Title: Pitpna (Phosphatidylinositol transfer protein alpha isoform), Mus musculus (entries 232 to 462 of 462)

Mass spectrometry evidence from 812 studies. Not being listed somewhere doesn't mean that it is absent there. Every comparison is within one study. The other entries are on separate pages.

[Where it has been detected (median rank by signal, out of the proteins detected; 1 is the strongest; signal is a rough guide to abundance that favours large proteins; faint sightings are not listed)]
neocortex — rank 1300 of 5100 (1 study)
colon — rank 1100 of 3400 (11 studies, middle half 980 to 1200)
pancreatic islets — rank 1500 of 5900 (5 studies, 880 to 3100)
kidney — rank 1400 of 5200 (24 studies, middle half 1100 to 1700)
left ventricle — rank 1400 of 4800 (5 studies, 1200 to 2300)
neural progenitor cells — rank 1300 of 4300 (2 studies, 900 to 1700)
preMegE bone marrow progenitors — rank 1300 of 4200 (1 study)
ileum (Mus musculus with Schistosoma mansoni) — rank 660 of 1100 (1 study)
testis — rank 1500 of 5500 (8 studies, middle half 1200 to 1800)
muscle stem cells — rank 1500 of 5900 (2 studies, 1500 to 1600)
cancer-associated fibroblasts — rank 1500 of 5500 (1 study)
pelvis — rank 1600 of 6100 (1 study)
circle of Willis — rank 1300 of 4000 (1 study)
MPC3 cells — rank 1000 of 2500 (1 study)
blastocyst — rank 1400 of 4400 (3 studies, 1300 to 2900)
astrocytes — rank 1700 of 6800 (2 studies, 920 to 2500)
nucleus pulposus — rank 1400 of 4300 (1 study)
skin — rank 1100 of 2600 (4 studies, 800 to 1400)
femur — rank 1700 of 6200 (1 study)
primary myoblasts — rank 1500 of 5000 (2 studies, 900 to 2100)
KPK cells — rank 1300 of 3700 (1 study)
adipose tissue — rank 1700 of 6500 (1 study)
colonic mucus — rank 820 of 1500 (1 study)
Neuro-2a cells — rank 1800 of 7200 (2 studies, 830 to 2800)
glomerulus — rank 1500 of 5100 (4 studies, 940 to 3100)
subcutaneous white adipose tissue — rank 1700 of 5900 (2 studies, 1400 to 1900)
Hoxb8-FL cells — rank 1100 of 2600 (1 study)
renal proximal tubule cells — rank 970 of 2000 (1 study)
cardiomyocytes — rank 1700 of 5800 (2 studies, 1100 to 2200)
right ventricle — rank 1500 of 4900 (3 studies, 1300 to 2500)
alveolar type 2 cells — rank 1300 of 3700 (1 study)
embryonic cerebral cortex — rank 1700 of 6200 (2 studies, 1300 to 2200)
flexor digitorum brevis muscle — rank 890 of 1700 (1 study)
heart infarct border zone — rank 1200 of 2900 (1 study)
calvaria — rank 1500 of 4600 (1 study)
kidney abscess (Mus musculus with Staphylococcus aureus) — rank 1000 of 2100 (1 study)
J774A.1 cells — rank 1700 of 5900 (1 study)
heart — rank 1400 of 3700 (29 studies, middle half 1100 to 1500)
pancreatic epithelial cells — rank 1600 of 5400 (1 study)
hematopoietic progenitor cells — rank 1800 of 6600 (1 study)
forepaw — rank 1300 of 3500 (1 study)
inhibitory forebrain neurons — rank 1400 of 3800 (1 study)
NSC-34 cells — rank 1800 of 6300 (1 study)
aortic arch — rank 1000 of 1900 (2 studies, 720 to 1300)
LSK hematopoietic stem and progenitor cells — rank 910 of 1500 (1 study)
muscle satellite cells — rank 1200 of 2700 (1 study)
intestinal epithelial cells — rank 2000 of 7300 (1 study)
brown adipose tissue — rank 1400 of 3800 (10 studies, middle half 1100 to 1700)
liver — rank 1600 of 4900 (78 studies, middle half 1300 to 2000)
posterior presomitic mesoderm — rank 2000 of 7400 (1 study)
oocytes — rank 1500 of 3700 (3 studies, 1100 to 2500)
cortical projection neurons — rank 910 of 1400 (1 study)
back skin dermis — rank 1000 of 1900 (1 study)
somites — rank 2100 of 7500 (1 study)
anterior presomitic mesoderm — rank 2100 of 7500 (1 study)
small intestine epithelium — rank 1600 of 4200 (2 studies, 1600 to 1700)
ear dermis — rank 1100 of 2000 (1 study)
lung tumor-derived cells — rank 1100 of 2000 (1 study)
EpH4 cells — rank 1100 of 1800 (1 study)
3T3-L1 adipocytes — rank 1200 of 2200 (1 study)
fetal liver HSPCs — rank 1600 of 3800 (1 study)
type II pneumocytes — rank 1000 of 1600 (1 study)
dentate gyrus — rank 1600 of 3800 (2 studies, 1600 to 1700)
preCFU-E bone marrow progenitors — rank 1800 of 4400 (1 study)
urine — rank 1200 of 2000 (1 study)
Y1 cells — rank 1500 of 3400 (1 study)
neural stem cells — rank 1600 of 3700 (4 studies, 880 to 2600)
intestinal organoids — rank 1800 of 4600 (3 studies, 1100 to 3000)
cerebrospinal fluid — rank 1300 of 2200 (3 studies, 1200 to 1300)
mammary tumor cells — rank 1400 of 2800 (2 studies, 1000 to 1900)
tendon — rank 1500 of 3000 (2 studies, 1400 to 1600)
MIN6 cells — rank 2100 of 5600 (2 studies, 1200 to 3000)
head — rank 2100 of 5800 (1 study)
gastruloids — rank 2000 of 5000 (1 study)
aortic root — rank 1400 of 2400 (1 study)
MEF cells — rank 2100 of 5100 (1 study)
embryonic stem cells — rank 2100 of 5000 (22 studies, middle half 1800 to 2500)
spinal cord neural stem cells — rank 2300 of 5400 (1 study)
CT26 cells — rank 1400 of 2100 (1 study)
neuroblastoma tumor — rank 2800 of 8200 (2 studies, 2700 to 3000)
abscess interface (Mus musculus with Staphylococcus aureus) — rank 1500 of 2200 (1 study)
CGR8 cells — rank 2500 of 6000 (1 study)
KP-1 cells — rank 2000 of 3600 (1 study)
GT1-7 cells — rank 2000 of 3700 (1 study)
pluripotent stem cells — rank 2800 of 7000 (1 study)
hippocampal graft (Homo sapiens with Mus musculus) — rank 2900 of 7600 (1 study)
cardiac outflow tract — rank 2700 of 6200 (1 study)
retinal progenitor cells — rank 2400 of 4700 (1 study)
Pfa1 embryonic fibroblasts — rank 1800 of 2800 (1 study)
colon epithelium (Mus musculus with Citrobacter rodentium) — rank 2800 of 6300 (1 study)
muscle-tendon junction — rank 2100 of 3400 (1 study)
embryo — rank 2700 of 5400 (2 studies, 2500 to 2900)
back skin — rank 2200 of 3600 (1 study)
kidney medullary cells — rank 2500 of 4200 (1 study)
mIMCD-3 cells — rank 3100 of 5100 (2 studies, 2700 to 3500)
kidney tubules — rank 3500 of 6100 (2 studies, 3200 to 3800)
mammary xenograft tumor (Homo sapiens with Mus musculus) — rank 5500 of 8100 (1 study)

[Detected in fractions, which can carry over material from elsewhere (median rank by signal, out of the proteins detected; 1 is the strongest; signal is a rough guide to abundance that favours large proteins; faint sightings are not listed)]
hippocampus, cytosol — rank 230 of 7800 (1 study)
brain, extracellular vesicles — rank 110 of 1700 (4 studies, 44 to 180)
brain microvessels, microvascular fragments — rank 260 of 9100 (1 study)
cerebral cortex, cytosol — rank 260 of 8200 (1 study)
cortical neuron neurites, neurites — rank 290 of 4500 (1 study)
cortical cultures, culture medium (Mus musculus with Human alphaherpesvirus 1) — rank 220 of 2600 (1 study)
gastrocnemius muscle, soluble fraction — rank 310 of 4300 (1 study)
hippocampus, soluble fraction — rank 180 of 1500 (1 study)
cerebral cortex, synaptosomes — rank 430 of 8100 (1 study)
bone marrow, cytoplasm — rank 430 of 7300 (1 study)
MIN6 cells, culture medium — rank 170 of 1100 (1 study)
cortical cultures, culture medium — rank 270 of 2500 (1 study)
brain, synaptic vesicles — rank 310 of 3100 (1 study)
embryonic fibroblasts, cytoplasm — rank 280 of 2000 (1 study)
gonadal white adipocytes, culture medium — rank 530 of 6900 (1 study)
brain endothelial cells, culture medium — rank 300 of 2000 (1 study)
lung, nuclear extract — rank 570 of 7400 (1 study)
synaptosomes — rank 360 of 3000 (1 study)
bone marrow neutrophils, neutrophil extracellular traps — rank 480 of 4600 (1 study)
retina, membranes — rank 230 of 1100 (1 study)
MC3T3-E1 cells, matrix vesicles — rank 290 of 1600 (1 study)
cerebral cortex, synaptoneurosomes — rank 540 of 5500 (2 studies, 470 to 600)
cortical neuron soma, soma — rank 570 of 5800 (1 study)
brain, synaptoneurosomes — rank 520 of 4300 (1 study)
C2C12 cells, cytoplasm — rank 690 of 6900 (1 study)
bone marrow-derived macrophages, culture medium — rank 290 of 1200 (1 study)
hippocampus, synaptosomes — rank 610 of 5000 (3 studies, 500 to 770)
mesothelial cells, cytosol — rank 560 of 4200 (1 study)
striatum synaptosomes, synaptosomes — rank 440 of 2500 (1 study)
astrocytes, culture medium — rank 510 of 3400 (1 study)
bone marrow neutrophils, neutrophil extracellular traps (Mus musculus with SFTS virus) — rank 580 of 4200 (1 study)
striatum, synaptosomes — rank 830 of 7800 (1 study)
dental epithelium, nucleus — rank 420 of 2000 (1 study)
skeletal muscle, cytosol — rank 370 of 1500 (1 study)
spleen, integral membranes — rank 460 of 2200 (1 study)
inferior colliculus, synaptosome-enriched P2 fraction — rank 680 of 4700 (1 study)
retina photoreceptor segments, photoreceptor segments — rank 550 of 3000 (1 study)
pancreatic cancer cells, culture medium — rank 550 of 2800 (1 study)
brain and spinal cord, myelin — rank 700 of 4400 (1 study)
hippocampus, FACS-sorted mossy fiber synaptosomes — rank 530 of 2400 (1 study)
brain, membranes — rank 650 of 3400 (3 studies, 280 to 1400)
lung, extracellular vesicles — rank 570 of 2600 (1 study)
skeletal muscle, soluble fraction — rank 620 of 3100 (1 study)
MH-S cells, extracellular vesicles — rank 760 of 4300 (1 study)
heart left ventricle, soluble fraction — rank 880 of 5500 (1 study)
dermal microvascular endothelial cells, extracellular vesicles — rank 690 of 3300 (1 study)
brain, mitochondria — rank 590 of 2400 (3 studies, 480 to 630)
small intestinal epithelial cells, cytosol — rank 870 of 4900 (1 study)
retina outer nuclear layer, outer nuclear layer — rank 700 of 3200 (1 study)
frontal cortex, synaptosomes — rank 690 of 3000 (1 study)
RAW264.7 cells, phagosomes — rank 680 of 2800 (1 study)
tail tendon, soluble fraction — rank 720 of 2600 (1 study)
brain endothelial cells, extracellular vesicles — rank 1000 of 4900 (1 study)
T-cell blasts, exosomes — rank 840 of 3500 (1 study)
striatum, synaptic membranes — rank 700 of 2400 (1 study)
bone marrow, membranes — rank 1400 of 8500 (1 study)
cerebellum, synaptic membranes — rank 820 of 3000 (1 study)
9091 pancreatic cancer cells, culture medium — rank 810 of 2700 (1 study)
T-cell blasts, T-cell immunological synaptosomes — rank 900 of 3300 (1 study)
spinal cord, insoluble fraction — rank 980 of 3800 (1 study)
prefrontal cortex, synaptic membranes — rank 900 of 3100 (1 study)
embryonic fibroblasts, membranes — rank 1000 of 3700 (1 study)
kidney, nuclear extract — rank 1500 of 7200 (1 study)
liver, cytoplasm — rank 1800 of 6600 (1 study)
liver, nuclear extract — rank 1800 of 6500 (1 study)

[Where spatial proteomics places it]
cytosol — E14TG2a cells
actin-binding proteins — cortical neurons

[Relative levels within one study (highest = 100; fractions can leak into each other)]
glomerular endothelial cells 100, mesangial cells 45, podocytes 43
brain 100, liver 31, kidney 31
spleen 100, thymus 100, lung 76, kidney 3
cultured microglia 100, microglia 31, BV-2 cells 24
brain 100, liver 41, kidney 41
brain 100, skeletal muscle 64, lung 54, stomach 50, down to liver 14
dorsal spinal cord 100, sciatic nerve 93, dorsal root ganglion 47, paw skin 30
fractions of neural stem cells: cytosol 100, whole 50, nucleus 10

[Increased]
Lactobacillus reuteri lysate vs untreated, day 8 of differentiation [3T3-L1 adipocytes differentiated in culture]: 1.5x (n=4)
8 weeks high-fat diet vs 8 weeks regular chow [epididymal visceral white adipose tissue of mice]: 2x (n=5)
4 weeks high-fat diet then 4 weeks chow vs 8 weeks regular chow [epididymal visceral white adipose tissue of mice]: 2.4x (n=5)
day 4 neutrophils vs day 0 progenitors, control cells [neutrophils differentiated from mouse Hoxb8 cells for 4 days vs mouse Hoxb8 cell-derived progenitors, before differentiation]: 1.7x (n=3)
differentiated enterocyte-like state (Wnt inhibition with IWP-2) vs crypt-like state (Wnt stimulation with CHIR99021) [mini-gut organoids grown from mouse Lgr5+ intestinal stem cells in Matrigel]: 2.1x (n=3)
differentiated (Wnt inhibition, IWP-2) vs crypt-like (Wnt stimulation, CHIR99021) [mini-gut organoids grown in Matrigel from mouse Lgr5+ intestinal stem cells]: 2.1x (n=3)
unilateral ureteral obstruction vs sham operation [kidney of adult mice]: 2.8x (n=5)
IgE and IL-33 vs untreated [cultured primary mouse mast cells]: 1.5x (n=4)
lean-mouse adipocyte EVs (SEC) vs vehicle [SILAC heavy-labelled mouse MIN6 insulinoma cells]: 1.6x (n=4)
lean-mouse adipocyte EVs (ultracentrifugation) vs vehicle [SILAC heavy-labelled mouse MIN6 insulinoma cells]: 2x (n=4)
obese-mouse adipocyte EVs (ultracentrifugation) vs vehicle [SILAC heavy-labelled mouse MIN6 insulinoma cells]: 2x (n=4)
valinomycin vs vehicle [mouse NIH-3T3 fibroblasts]: 1.7x (n=3)
valinomycin with oleic acid vs valinomycin alone [mouse NIH-3T3 fibroblasts]: 3.1x (n=3)
Pkp2 conditional knockout vs control [right ventricle of mice]: 1.5x (n=5)
4 weeks vs 1 week of age [spleen of C57BL/6J mice]: 1.8x (n=10)
human aromatase overexpression (AROM+) vs wild type [testis of 11-month-old male mice]: 1.5x (n=3)
proximal tubule megalin deletion vs Cre-negative control, before cardiac arrest and CPR [24 h urine collections from adult LRP2(fl/fl);apoE-Cre mice]: 3.2x (n=2)

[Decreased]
low-quality vs standard-quality feeder layer, medium at 16 h [conditioned medium of lethally irradiated mouse 3T3-J2 fibroblast feeder cells]: 1.6x (n=3)
anti-IgM (40 h) vs naive [B cells purified from lymph nodes of adult C57BL/6 mice]: 1.6x (n=3)
anti-IgM + anti-CD40 (40 h) vs naive [B cells purified from lymph nodes of adult C57BL/6 mice]: 1.9x (n=3)
anti-IgM + anti-CD40 + IL-4 (40 h) vs naive [B cells purified from lymph nodes of adult C57BL/6 mice]: 1.9x (n=3)
anti-IgM + IL-4 (40 h) vs naive [B cells purified from lymph nodes of adult C57BL/6 mice]: 1.6x (n=3)
M1 polarisation vs M0, wild-type macrophages [conditioned medium (secretome) of cultured wild-type mouse bone marrow-derived macrophages]: 1.9x (n=4)
CD3/CD28 activation for 48 h vs non-stimulated, empty vector [primary CD4+ T cells from mice transduced with an empty vector]: 1.5x (n=4)
CD3/CD28 stimulation for 48 h vs not stimulated, Foxk1 knockout [CD8+ T cells from wild-type mice]: 2.1x (n=4)
wild-type C. rodentium-attached cells (6 dpi) vs uninfected [EpCAM+ colonic epithelial cells sorted from distal colon of C57BL/6 mice]: 2.7x (n=3)
CRM12 C. rodentium-attached cells (6 dpi) vs uninfected [EpCAM+ colonic epithelial cells sorted from distal colon of C57BL/6 mice]: 2.4x (n=3)
RDEB vs wild type, 3-4 weeks old [forepaws of mice]: 1.7x (n=3)
COX10 knockout vs wild type [gastrocnemius muscle of adult male mice]: 2.2x (n=3)
wild-type Citrobacter rodentium infection vs uninfected [intestinal epithelial cells isolated from the colon of mice]: 1.4x (n=2)
24 h activation with anti-CD3/CD28 vs resting, young mice [naive CD4+ T cells purified from spleens of mice]: 1.6x (n=3)
24 h 2D culture of primary hepatocytes vs whole liver [primary hepatocytes isolated from liver of adult male C57BL/6NTac mice and 2D-cultured vs liver of adult male C57BL/6NTac mice]: 2.4x (n=8)
activated (CD11a-positive) vs control (CD11a-negative) CD4+ T cells, in wild-type mice [flow-sorted splenic CD4+ T cells from Plasmodium chabaudi-infected mice at day 6 of infection]: 1.5x (n=3)
activated (CD11a-positive) vs control (CD11a-negative) CD4+ T cells, in P2rx7 knockout mice [flow-sorted splenic CD4+ T cells from Plasmodium chabaudi-infected mice at day 6 of infection]: 1.8x (n=3)
smooth muscle-specific LRP1 knockout vs wild type [superior mesenteric artery of 14-week-old mice]: 2.9x (n=4)

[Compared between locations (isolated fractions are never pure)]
MoVes vs small EVs [extracellular vesicles from mouse 4T1 breast cancer cells]: 2x higher (n=3)
brain capillary fraction vs whole brain lysate [Mus musculus]: 2.2x lower (n=4)
GFP-positive interneurons vs GFP-negative cells, both sham [Mus musculus]: 1.9x lower (n=6)
dorsal spinal cord vs dorsal root ganglia [Mus musculus]: 2.1x higher (n=6)
villi vs crypts, both pair-fed [Mus musculus]: 2.2x higher (n=7)
kidney vs brain [Mus musculus]: 3.2x lower (n=2)
kidney vs brain [Mus musculus]: 2.5x lower (n=2)
Lgr5-high cells vs Lgr5-low cells [Mus musculus]: 1.8x lower (n=12)
liver vs brain [Mus musculus]: 3.2x lower (n=2)
liver vs brain [Mus musculus]: 2.5x lower (n=2)
lung vs kidney [Mus musculus]: 24x higher (n=3)
lung vs liver, ZT7 [Mus musculus nuclear extract]: 3.9x higher (n=3)
lung vs liver, ZT10 [Mus musculus nuclear extract]: 1.8x higher (n=3)
mesangial cells vs endothelial cells [Mus musculus]: 2.2x lower (n=5)
nucleus vs whole cell input [mouse neural stem cells]: 4.8x lower (n=4)
nucleus vs cytosol [mouse neural stem cells]: 9.8x lower (n=4)
podocytes vs endothelial cells [Mus musculus]: 2.3x lower (n=5)
preCFU-E vs preMegE, both wild type [Mus musculus]: 1.8x lower (n=3)
exosomes vs parental cell lysate [Mus musculus T-cell blasts]: 1.8x higher (n=3)
tendon vs central muscle [soleus muscle of mice, dissected into parts]: 2.7x higher (n=4)

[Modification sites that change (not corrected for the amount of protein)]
Y155 phosphotyrosine (P53810): Fgfr2 lacking exon 18 vs full-length Fgfr2 [mouse NMuMG mammary epithelial cells stably expressing the indicated construct]: 2.6x higher (n=3)
Y63 phosphotyrosine (P53810): Fgfr2 lacking exon 18 vs full-length Fgfr2 [mouse NMuMG mammary epithelial cells stably expressing the indicated construct]: 2.4x higher (n=3)
Y7 phosphotyrosine (P53810): Fgfr2 lacking exon 18 vs full-length Fgfr2 [mouse NMuMG mammary epithelial cells stably expressing the indicated construct]: 2x higher (n=3)
Y94 phosphotyrosine (P53810): Fgfr2 lacking exon 18 vs full-length Fgfr2 [mouse NMuMG mammary epithelial cells stably expressing the indicated construct]: 2.3x higher (n=3)